# Mus musculus Guanidino acid hydrolase, mitochondrial (Agmat)

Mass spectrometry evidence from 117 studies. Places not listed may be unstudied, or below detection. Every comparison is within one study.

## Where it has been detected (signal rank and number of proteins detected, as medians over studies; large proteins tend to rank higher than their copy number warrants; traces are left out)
liver; #540 of 4500 (95 studies, middle half 390 to 780)
primary hepatocytes; #740 of 4900 (2 studies, 560 to 930)
small intestine; #780 of 5200 (3 studies, 350 to 4200)
hepatocytes; #880 of 3900 (5 studies, 170 to 1200)
intestine; #1500 of 7600 (3 studies, 1000 to 4000)
intestinal organoids; #1700 of 5300 (2 studies, 1500 to 2000)
kidney; #3800 of 11000 (1 study)
liver-recruited macrophages; #2900 of 4600 (1 study)

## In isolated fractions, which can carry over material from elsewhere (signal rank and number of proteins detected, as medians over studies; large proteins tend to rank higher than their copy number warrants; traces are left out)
liver, nuclear extract; #230 of 6500 (1 study)
liver, mitochondria; #230 of 1600 (9 studies, middle half 140 to 330)
primary hepatocytes, culture medium; #440 of 2900 (1 study)
liver, cytoplasm; #730 of 6600 (1 study)
liver, membranes; #530 of 3500 (1 study)

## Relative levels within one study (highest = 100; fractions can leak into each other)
liver mitochondria 100, kidney mitochondria 1, brown adipose tissue mitochondria 1, heart mitochondria 1
liver 100, brain 4, kidney 3
liver 100, brain 16, kidney 14
liver 100, small intestine 26, kidney 6

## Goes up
mini-gut organoids grown from mouse Lgr5+ intestinal stem cells in Matrigel | differentiated enterocyte-like state (Wnt inhibition with IWP-2) vs crypt-like state (Wnt stimulation with CHIR99021) | 2.5x (n=3)
mini-gut organoids grown in Matrigel from mouse Lgr5+ intestinal stem cells | differentiated (Wnt inhibition, IWP-2) vs crypt-like (Wnt stimulation, CHIR99021) | 2.5x (n=3)
liver of male C57BL/6 mice | NPLC0393 vs no NPLC0393, both with CCl4 | 1.3x (n=3)
liver tissue of adult male C57BL/6N mice on a high-fat diet | IMT vs vehicle, both on a high-fat diet | 1.6x (n=3)
cytoplasmic fraction of livers from 3-month-old C57BL/6 mice | p62 T352A knock-in vs p62 wild type, both with hepatocyte Atg7 knockout | 2.4x
liver of mice | high-fat diet vs low-fat diet | 1.6x (n=5)

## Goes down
duodenum of adult MCPT5Cre x ST2f/f mast cell ST2 conditional knockout mice | Hpb infection (day 14) vs naive, in mast cell ST2 cKO mice | 2x (n=4)
small intestinal organoids from VillinCreER T2 Cdk8 flox/flox Cdk19 knockout mice | 4-OHT-induced Cdk8 deletion (Cdk8/19 knockout) vs ethanol vehicle | 1.6x (n=3)
mitochondria isolated from liver of adult C3H/HeJ mice | DEN-induced tumor vs saline-treated liver | 2x (n=8)
mitochondria isolated from liver of adult C3H/HeJ mice | DEN-induced tumor vs nontumor tissue of DEN-treated mice | 2.6x (n=9)
liver of C57BL/6N-background mice | Apc/Smad4 intestinal cancer cachexia vs wild-type littermates, females | 1.4x (n=2)
liver of C57BL/6N-background mice | Apc/Smad4 intestinal cancer cachexia vs wild-type littermates, males | 1.3x (n=2)
liver of BALB/c nude mice | SEKI melanoma xenograft cachexia vs tumour-free controls, females | 1.6x (n=2)
liver of LAP-tTA/tetO-MYC mice | MYC-driven hepatocellular carcinoma (MYC on) vs normal liver (MYC off) | 3.6x (n=9)
liver of adult C57BL/6 mice | NRF1 knockout vs control | 2.2x (n=12)
livers of adult female mice after 24 h fasting | hepatocyte Tsc1 knockout with RagA GTP vs wild type | 1.6x (n=4)
liver of mice | advanced NASH (fibrotic) vs normal | 1.5x (n=8)
cytoplasmic fraction of livers from 3-month-old C57BL/6 mice | hepatocyte-specific Atg7 knockout vs control | 2x
cytoplasmic fraction of livers from 3-month-old C57BL/6 mice | hepatocyte Atg7 knockout with p62 S351A vs control | 1.6x

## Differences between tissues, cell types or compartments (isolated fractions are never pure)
Mus musculus mitochondria | kidney vs liver | 50x lower (n=5)
Mus musculus nuclear extract | kidney vs liver, ZT4 | 120x lower (n=3)
Mus musculus nuclear extract | kidney vs liver, ZT7 | 98x lower (n=3)
Mus musculus nuclear extract | kidney vs liver, ZT10 | 230x lower (n=3)
Mus musculus mitochondria | liver vs heart | 760x higher (n=5)
Mus musculus | liver vs brain | 27x higher (n=2)
Mus musculus | liver vs brain | 6.1x higher (n=2)
Mus musculus nuclear extract | lung vs liver, ZT7 | quantified only in Liver ZT7 (n=3)
Mus musculus nuclear extract | lung vs liver, ZT10 | quantified only in Liver ZT10 (n=3)